== Gallus gallus HSD17B12 (Uncharacterized protein) ==

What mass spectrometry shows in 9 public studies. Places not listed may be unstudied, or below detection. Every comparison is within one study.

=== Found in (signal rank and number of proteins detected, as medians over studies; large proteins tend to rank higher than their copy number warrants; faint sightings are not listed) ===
chondrogenic micromass culture [no. 360 of 5900 (1 study)]
liver [no. 480 of 5300 (1 study)]
brain [no. 590 of 6300 (1 study)]
midbrain [no. 570 of 5800 (1 study)]
embryonic fibroblasts [no. 880 of 2300 (1 study)]
DT40 cells [no. 1500 of 5100 (2 studies, 1100 to 1900)]
bursa of Fabricius (Gallus gallus with Reticuloendotheliosis virus) [no. 2600 of 5600 (1 study)]

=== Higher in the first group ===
chondrogenic micromass cultures from chicken embryonic limb bud chondroprogenitor cells | day 15 vs day 1 of chondrogenic culture | 1.8-fold (n=3)

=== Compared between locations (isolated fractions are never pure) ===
Gallus gallus embryo cells | migrasomes (collagen) vs cell body | 3.4-fold higher (n=3)